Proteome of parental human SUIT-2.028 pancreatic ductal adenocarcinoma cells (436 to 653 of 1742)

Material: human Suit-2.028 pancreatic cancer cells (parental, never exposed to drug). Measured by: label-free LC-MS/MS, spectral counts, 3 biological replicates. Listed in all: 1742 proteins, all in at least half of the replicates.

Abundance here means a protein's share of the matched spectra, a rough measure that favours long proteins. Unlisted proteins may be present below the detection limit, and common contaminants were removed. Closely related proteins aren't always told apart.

436. NDUFS1 – NADH-ubiquinone oxidoreductase 75 kDa subunit, mitochondrial	0.059%
437. ACSL5 – Long-chain-fatty-acid--CoA ligase 5	0.059%
438. EIF3B – Eukaryotic translation initiation factor 3 subunit B	0.059%
439. SAMHD1 – Deoxynucleoside triphosphate triphosphohydrolase SAMHD1	0.059%
440. PSMA7 – Proteasome subunit alpha type-7	0.059%
441. EIF4G2 – Eukaryotic translation initiation factor 4 gamma 2	0.059%
442. EEF1B2 – Elongation factor 1-beta	0.059%
443. BSG – Basigin	0.059%
444. CDV3 – Protein CDV3 homolog	0.059%
445. SLC25A5 – ADP/ATP translocase 2	0.058%
446. MARCKSL1 – MARCKS-related protein	0.058%
447. VDAC3 – Non-selective voltage-gated ion channel VDAC3	0.058%
448. LGALS1 – Galectin-1	0.058%
449. PCK2 – Phosphoenolpyruvate carboxykinase [GTP], mitochondrial	0.057%
450. CDC37 – Hsp90 co-chaperone Cdc37	0.057%
451. SEPTIN2 – Septin-2	0.057%
452. NOP2 – 28S rRNA (cytosine(4447)-C(5))-methyltransferase	0.057%
453. GTF2I – General transcription factor II-I	0.057%
454. SNRNP70 – U1 small nuclear ribonucleoprotein 70 kDa	0.057%
455. DDB1 – DNA damage-binding protein 1	0.057%
456. HIBADH – 3-hydroxyisobutyrate dehydrogenase, mitochondrial	0.057%
457. SUGT1 – Protein SGT1 homolog	0.057%
458. NAA15 – N-alpha-acetyltransferase 15, NatA auxiliary subunit	0.056%
459. PUF60 – Poly(U)-binding-splicing factor PUF60	0.056%
460. SPATS2L – SPATS2-like protein	0.056%
461. ESD – S-formylglutathione hydrolase	0.056%
462. GPI – Glucose-6-phosphate isomerase	0.056%
463. EIF2S1 – Eukaryotic translation initiation factor 2 subunit 1	0.056%
464. SSRP1 – FACT complex subunit SSRP1	0.056%
465. LNPEP – Leucyl-cystinyl aminopeptidase	0.056%
466. ATAD3A – ATPase family AAA domain-containing protein 3A	0.056%
467. LTA4H – Leukotriene A-4 hydrolase	0.055%
468. ARF4 – ADP-ribosylation factor 4	0.055%
469. DDX46 – Probable ATP-dependent RNA helicase DDX46	0.055%
470. OTUB1 – Ubiquitin thioesterase OTUB1	0.055%
471. PAFAH1B1 – Platelet-activating factor acetylhydrolase IB subunit beta	0.055%
472. RPL7 – Large ribosomal subunit protein uL30	0.055%
473. YBX3 – Y-box-binding protein 3	0.055%
474. RAB7A – Ras-related protein Rab-7a	0.055%
475. SRSF1 – Serine/arginine-rich splicing factor 1	0.055%
476. RPS17 – Small ribosomal subunit protein eS17	0.055%
477. RRP1B – Ribosomal RNA processing protein 1 homolog B	0.054%
478. UBQLN1 – Ubiquilin-1	0.054%
479. CAND1 – Cullin-associated NEDD8-dissociated protein 1	0.054%
480. ETF1 – Eukaryotic peptide chain release factor subunit 1	0.054%
481. DARS1 – Aspartate--tRNA ligase, cytoplasmic	0.054%
482. NIBAN2 – Protein Niban 2	0.054%
483. EIF3D – Eukaryotic translation initiation factor 3 subunit D	0.054%
484. RBM25 – RNA-binding protein 25	0.054%
485. PPME1 – Protein phosphatase methylesterase 1	0.054%
486. ACIN1 – Apoptotic chromatin condensation inducer in the nucleus	0.054%
487. ACAA2 – 3-ketoacyl-CoA thiolase, mitochondrial	0.054%
488. ATP5PO – ATP synthase peripheral stalk subunit OSCP, mitochondrial	0.054%
489. PDCD6IP – Programmed cell death 6-interacting protein	0.053%
490. ABCD3 – ATP-binding cassette sub-family D member 3	0.053%
491. NUP93 – Nuclear pore complex protein Nup93	0.053%
492. PDS5A – Sister chromatid cohesion protein PDS5 homolog A	0.053%
493. CAPZB – F-actin-capping protein subunit beta	0.053%
494. TWF1 – Twinfilin-1	0.053%
495. OGDH – 2-oxoglutarate dehydrogenase complex component E1	0.052%
496. MCM7 – DNA replication licensing factor MCM7	0.052%
497. ATXN10 – Ataxin-10	0.052%
498. ACAD9 – Complex I assembly factor ACAD9, mitochondrial	0.052%
499. RPAP3 – RNA polymerase II-associated protein 3	0.052%
500. PNP – Purine nucleoside phosphorylase	0.052%
501. ACO2 – Aconitate hydratase, mitochondrial	0.052%
502. SLC7A5 – Large neutral amino acids transporter small subunit 1	0.052%
503. SMC3 – Structural maintenance of chromosomes protein 3	0.052%
504. PSMD13 – 26S proteasome non-ATPase regulatory subunit 13	0.051%
505. HNRNPAB – Heterogeneous nuclear ribonucleoprotein A/B	0.051%
506. SCFD1 – Sec1 family domain-containing protein 1	0.051%
507. PDXK – Pyridoxal kinase	0.051%
508. MYO1C – Unconventional myosin-Ic	0.051%
509. SEC63 – Translocation protein SEC63 homolog	0.051%
510. SNRPA1 – U2 small nuclear ribonucleoprotein A'	0.051%
511. HNRNPF – Heterogeneous nuclear ribonucleoprotein F	0.051%
512. PCMT1 – Protein-L-isoaspartate(D-aspartate) O-methyltransferase	0.05%
513. TAGLN2 – Transgelin-2	0.05%
514. DNM2 – Dynamin-2	0.05%
515. ARHGDIA – Rho GDP-dissociation inhibitor 1	0.05%
516. EIF5 – Eukaryotic translation initiation factor 5	0.05%
517. MISP – Mitotic interactor and substrate of PLK1	0.05%
518. ALDH7A1 – Alpha-aminoadipic semialdehyde dehydrogenase	0.05%
519. MSH6 – DNA mismatch repair protein Msh6	0.05%
520. RNPEP – Aminopeptidase B	0.05%
521. SRPRB – Signal recognition particle receptor subunit beta	0.05%
522. RPL21 – Large ribosomal subunit protein eL21	0.05%
523. UGGT1 – UDP-glucose:glycoprotein glucosyltransferase 1	0.05%
524. TNS3 – Tensin-3	0.049%
525. GDA – Guanine deaminase	0.049%
526. GLRX3 – Glutaredoxin-3	0.049%
527. SERBP1 – SERPINE1 mRNA-binding protein 1	0.049%
528. RAD23B – UV excision repair protein RAD23 homolog B	0.049%
529. SMC4 – Structural maintenance of chromosomes protein 4	0.049%
530. NUDC – Nuclear migration protein nudC	0.049%
531. NT5E – 5'-nucleotidase	0.049%
532. TTLL12 – Tubulin--tyrosine ligase-like protein 12	0.048%
533. OXCT1 – Succinyl-CoA:3-ketoacid coenzyme A transferase 1, mitochondrial	0.048%
534. FARSA – Phenylalanine--tRNA ligase alpha subunit	0.048%
535. SMC1A – Structural maintenance of chromosomes protein 1A	0.048%
536. VRK1 – Serine/threonine-protein kinase VRK1	0.048%
537. NDUFS3 – NADH dehydrogenase [ubiquinone] iron-sulfur protein 3, mitochondrial	0.048%
538. RSL1D1 – Ribosomal L1 domain-containing protein 1	0.048%
539. PSMA5 – Proteasome subunit alpha type-5	0.048%
540. APEH – Acylamino-acid-releasing enzyme	0.048%
541. NANS – N-acetylneuraminate-9-phosphate synthase	0.048%
542. FLOT1 – Flotillin-1	0.048%
543. NSFL1C – NSFL1 cofactor p47	0.048%
544. DCTN2 – Dynactin subunit 2	0.048%
545. EIF3F – Eukaryotic translation initiation factor 3 subunit F	0.048%
546. PTMA – Prothymosin alpha	0.048%
547. CLPTM1 – Putative lipid scramblase CLPTM1	0.048%
548. SEPTIN11 – Septin-11	0.048%
549. DRG1 – Developmentally-regulated GTP-binding protein 1	0.048%
550. ELOC – Elongin-C	0.048%
551. PLS1 – Plastin-1	0.048%
552. RPS10 – Small ribosomal subunit protein eS10	0.048%
553. CPT1A – Carnitine O-palmitoyltransferase 1, liver isoform	0.047%
554. GOT1 – Aspartate aminotransferase, cytoplasmic	0.047%
555. RAB1B – Ras-related protein Rab-1B	0.047%
556. EIF2A – Eukaryotic translation initiation factor 2A	0.047%
557. SART3 – Spliceosome associated factor 3, U4/U6 recycling protein	0.047%
558. NSF – Vesicle-fusing ATPase	0.047%
559. WDR3 – WD repeat-containing protein 3	0.047%
560. FLII – Protein flightless-1 homolog	0.047%
561. ALYREF – THO complex subunit 4	0.047%
562. TNPO1 – Transportin-1	0.047%
563. NAP1L4 – Nucleosome assembly protein 1-like 4	0.047%
564. RPL17 – Large ribosomal subunit protein uL22	0.047%
565. GLO1 – Lactoylglutathione lyase	0.046%
566. HPRT1 – Hypoxanthine-guanine phosphoribosyltransferase	0.046%
567. STAU1 – Double-stranded RNA-binding protein Staufen homolog 1	0.046%
568. INF2 – Inverted formin-2	0.046%
569. H1-4 – Histone H1.4	0.046%
570. TOMM34 – Mitochondrial import receptor subunit TOM34	0.046%
571. DBNL – Drebrin-like protein	0.046%
572. TALDO1 – Transaldolase	0.046%
573. LBR – Delta(14)-sterol reductase LBR	0.046%
574. HNRNPD – Heterogeneous nuclear ribonucleoprotein D0	0.046%
575. DDAH2 – Putative hydrolase DDAH2	0.046%
576. RPLP1 – Large ribosomal subunit protein P1	0.046%
577. PYCR1 – Pyrroline-5-carboxylate reductase 1, mitochondrial	0.045%
578. PFKM – ATP-dependent 6-phosphofructokinase, muscle type	0.045%
579. PLAA – Phospholipase A-2-activating protein	0.045%
580. DDX42 – ATP-dependent RNA helicase DDX42	0.045%
581. ALDH2 – Aldehyde dehydrogenase, mitochondrial	0.045%
582. DYNC1LI1 – Cytoplasmic dynein 1 light intermediate chain 1	0.045%
583. RPL6 – Large ribosomal subunit protein eL6	0.045%
584. SRP72 – Signal recognition particle subunit SRP72	0.045%
585. PGRMC1 – Membrane-associated progesterone receptor component 1	0.045%
586. DNAJA1 – DnaJ homolog subfamily A member 1	0.045%
587. MSH2 – DNA mismatch repair protein Msh2	0.045%
588. RRM2 – Ribonucleoside-diphosphate reductase subunit M2	0.045%
589. SRSF2 – Serine/arginine-rich splicing factor 2	0.045%
590. RPS11 – Small ribosomal subunit protein uS17	0.045%
591. UBE2V1 – Ubiquitin-conjugating enzyme E2 variant 1	0.045%
592. TMEM165 – Putative divalent cation/proton antiporter TMEM165	0.045%
593. ABCE1 – ATP-binding cassette sub-family E member 1	0.045%
594. EHD1 – EH domain-containing protein 1	0.045%
595. NUFIP2 – FMR1-interacting protein NUFIP2	0.045%
596. PDHB – Pyruvate dehydrogenase E1 component subunit beta, mitochondrial	0.045%
597. FUS – RNA-binding protein FUS	0.045%
598. PLS3 – Plastin-3	0.045%
599. CORO1C – Coronin-1C	0.045%
600. MT-CO2 – Cytochrome c oxidase subunit 2	0.045%
601. PCBP2 – Poly(rC)-binding protein 2	0.045%
602. CKAP5 – Cytoskeleton-associated protein 5	0.044%
603. FXR1 – RNA-binding protein FXR1	0.043%
604. TBL2 – Transducin beta-like protein 2	0.043%
605. PICALM – Phosphatidylinositol-binding clathrin assembly protein	0.043%
606. FSCN1 – Fascin	0.043%
607. HNRNPDL – Heterogeneous nuclear ribonucleoprotein D-like	0.043%
608. PSMD4 – 26S proteasome non-ATPase regulatory subunit 4	0.043%
609. SMS – Spermine synthase	0.043%
610. PDCD11 – Protein RRP5 homolog	0.043%
611. SERPINB6 – Serpin B6	0.043%
612. PSMB4 – Proteasome subunit beta type-4	0.043%
613. AHSA1 – Activator of 90 kDa heat shock protein ATPase homolog 1	0.043%
614. GNB2 – Guanine nucleotide-binding protein G(I)/G(S)/G(T) subunit beta-2	0.043%
615. PSMA6 – Proteasome subunit alpha type-6	0.043%
616. OPA1 – Dynamin-like GTPase OPA1, mitochondrial	0.043%
617. SQOR – Sulfide:quinone oxidoreductase, mitochondrial	0.043%
618. RAB14 – Ras-related protein Rab-14	0.043%
619. RAP1B – Ras-related protein Rap-1b	0.043%
620. SNRPD3 – Small nuclear ribonucleoprotein Sm D3	0.043%
621. CPSF6 – Cleavage and polyadenylation specificity factor subunit 6	0.043%
622. ZYX – Zyxin	0.043%
623. RPS7 – Small ribosomal subunit protein eS7	0.043%
624. PFKL – ATP-dependent 6-phosphofructokinase, liver type	0.043%
625. VAPA – Vesicle-associated membrane protein-associated protein A	0.043%
626. RAC1 – Ras-related C3 botulinum toxin substrate 1	0.043%
627. CHLSN – Protein cholesin	0.042%
628. SERPINH1 – Serpin H1	0.042%
629. RPS2 – Small ribosomal subunit protein uS5	0.042%
630. UBXN1 – UBX domain-containing protein 1	0.042%
631. SLC25A3 – Solute carrier family 25 member 3	0.041%
632. YWHAH – 14-3-3 protein eta	0.041%
633. PRRC2A – Protein PRRC2A	0.041%
634. CAPRIN1 – Caprin-1	0.041%
635. CDK1 – Cyclin-dependent kinase 1	0.041%
636. SMARCA5 – SWI/SNF-related matrix-associated actin-dependent regulator of chromatin subfamily A member 5	0.041%
637. DPP3 – Dipeptidyl peptidase 3	0.041%
638. AKR1A1 – Aldo-keto reductase family 1 member A1	0.041%
639. SON – Protein SON	0.041%
640. EIF4A3 – Eukaryotic initiation factor 4A-III	0.041%
641. ERO1A – ERO1-like protein alpha	0.041%
642. PPA2 – Inorganic pyrophosphatase 2, mitochondrial	0.041%
643. DFFA – DNA fragmentation factor subunit alpha	0.041%
644. QARS1 – Glutamine--tRNA ligase	0.041%
645. KPNA4 – Importin subunit alpha-3	0.041%
646. RAB5C – Ras-related protein Rab-5C	0.041%
647. RPL19 – Large ribosomal subunit protein eL19	0.041%
648. CSDE1 – Cold shock domain-containing protein E1	0.041%
649. CAPZA1 – F-actin-capping protein subunit alpha-1	0.041%
650. SUPT16H – FACT complex subunit SPT16	0.041%
651. PDLIM1 – PDZ and LIM domain protein 1	0.041%
652. PSMB2 – Proteasome subunit beta type-2	0.041%
653. CORO1B – Coronin-1B	0.04%